# CBF1 – Centromere-binding protein 1, Saccharomyces cerevisiae [P17106]

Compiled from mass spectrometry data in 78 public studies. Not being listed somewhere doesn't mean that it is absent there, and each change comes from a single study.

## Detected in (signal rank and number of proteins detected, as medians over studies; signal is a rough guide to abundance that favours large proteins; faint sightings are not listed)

colonies  rank 600 of 2500 (1 study)
cultured cells  rank 1100 of 3300 (67 studies, middle half 880 to 1600)
meiotic cells  rank 1300 of 2600 (1 study)

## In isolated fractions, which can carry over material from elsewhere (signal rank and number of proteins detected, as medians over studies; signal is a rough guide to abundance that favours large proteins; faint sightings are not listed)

cultured cells, nucleus  rank 570 of 3300 (1 study)
cultured cells, soluble fraction  rank 710 of 2700 (2 studies, 700 to 720)
cultured cells, 78,000 g pellet  rank 840 of 2800 (1 study)
cultured cells, 24,000 g pellet  rank 960 of 3400 (1 study)
cultured cells, chromatin  rank 1300 of 4600 (1 study)

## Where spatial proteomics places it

nucleus  yeast cells

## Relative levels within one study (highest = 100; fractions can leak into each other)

fractions of cultured cells: whole 100, crude membranes 24, carbonate-washed membranes 15, ER membranes, Rtn1 immunoisolation 7
fractions of cultured cells: 30 kDa filter retentate 100, 50 kDa filter retentate 73, 100 kDa filter retentate 38

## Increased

42 °C for 60 min vs 25 °C, wild type — Saccharomyces cerevisiae cells — 1.6× (n=3)
Hsf1 depletion with Msn2/Msn4 deletion vs wild type, at 42 °C for 60 min — Saccharomyces cerevisiae cells — 1.7× (n=3)
desiccated and rehydrated soluble fraction vs total lysate — clarified lysate of Saccharomyces cerevisiae BY4742 cells from log-phase culture — 1.5× (n=3)
prior heat shock vs no heat shock, 1 h glucose starvation — haploid Saccharomyces cerevisiae cells grown in SCD medium — 1.5× (n=4)

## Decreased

Zeocin vs untreated, in wild-type cells — chromatin fraction of alpha-factor G1-arrested Saccharomyces cerevisiae cells — 2.2× (n=3)
pho81 deletion vs wild type, both under phosphate starvation — Saccharomyces cerevisiae W303-derived yeast cells — 2.6× (n=3)
atg13 pho81 double deletion vs wild type, both under phosphate starvation — Saccharomyces cerevisiae W303-derived yeast cells — 2.6× (n=3)

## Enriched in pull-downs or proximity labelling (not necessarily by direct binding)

ALFA-tagged Lcb1 lacking transmembrane helix 1 pull-down vs untagged control pull-down — anti-ALFA pull-downs from Saccharomyces cerevisiae cells — 2× (n=3)
Tpk1-TurboID pull-down vs wild type without TurboID — streptavidin pull-downs from Saccharomyces cerevisiae cells — 4.6× (n=2)

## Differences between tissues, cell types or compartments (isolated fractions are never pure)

Elo3-isolated ER membranes vs whole cell lysate — Saccharomyces cerevisiae cells expressing Elo3 bait grown in SCD complete medium — 8.1× lower (n=3)
Rtn1-isolated ER membranes vs whole cell lysate — Saccharomyces cerevisiae cells expressing Rtn1 bait grown in SCD complete medium — 11× lower (n=3)

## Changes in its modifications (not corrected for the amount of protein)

S155 phosphorylation (P17106): nitrogen starvation vs exponential growth, wild type — Saccharomyces cerevisiae wild-type cells grown in synthetic dextrose complete medium — 1.6× lower (n=6)
S155 phosphorylation (P17106): starvation vs exponential growth — Saccharomyces cerevisiae BY4741 cells — 37× lower (n=2)
S156 phosphorylation (P17106): starvation vs exponential growth — Saccharomyces cerevisiae BY4741 cells — 1.7× lower (n=2)
S19 phosphorylation (P17106): nocodazole mitotic arrest (90 min) vs early S-phase (30 min) after release from G1 — W303 Saccharomyces cerevisiae cells synchronized in G1 with alpha factor and released — 2× higher (n=3)
S19 phosphorylation (P17106): nitrogen starvation vs exponential growth, wild type — Saccharomyces cerevisiae wild-type cells grown in synthetic dextrose complete medium — 1.8× lower (n=6)
S48 phosphorylation (P17106): starvation vs exponential growth — Saccharomyces cerevisiae BY4741 cells — 5.3× lower (n=2)
S59 phosphorylation (P17106): nocodazole mitotic arrest (90 min) vs early S-phase (30 min) after release from G1 — W303 Saccharomyces cerevisiae cells synchronized in G1 with alpha factor and released — 1.4× higher (n=3)
T138 phosphorylation (P17106): rapamycin for 1 h vs untreated, in npr1 deletion cells — Saccharomyces cerevisiae cells grown in synthetic dextrose complete medium — 1.9× higher (n=3)
T138 phosphorylation (P17106): nocodazole mitotic arrest (90 min) vs early S-phase (30 min) after release from G1 — W303 Saccharomyces cerevisiae cells synchronized in G1 with alpha factor and released — 1.3× lower (n=3)
T138 phosphorylation (P17106): nitrogen starvation vs exponential growth, wild type — Saccharomyces cerevisiae wild-type cells grown in synthetic dextrose complete medium — 2.4× higher (n=6)
T138 phosphorylation (P17106): starvation vs exponential growth — Saccharomyces cerevisiae BY4741 cells — 1.9× higher (n=2)
T148 phosphorylation (P17106): nitrogen starvation vs exponential growth, wild type — Saccharomyces cerevisiae wild-type cells grown in synthetic dextrose complete medium — 1.7× lower (n=6)
T154 phosphorylation (P17106): nitrogen starvation vs exponential growth, wild type — Saccharomyces cerevisiae wild-type cells grown in synthetic dextrose complete medium — 1.7× lower (n=6)
T161 phosphorylation (P17106): nitrogen starvation vs exponential growth, wild type — Saccharomyces cerevisiae wild-type cells grown in synthetic dextrose complete medium — 6.2× lower (n=6)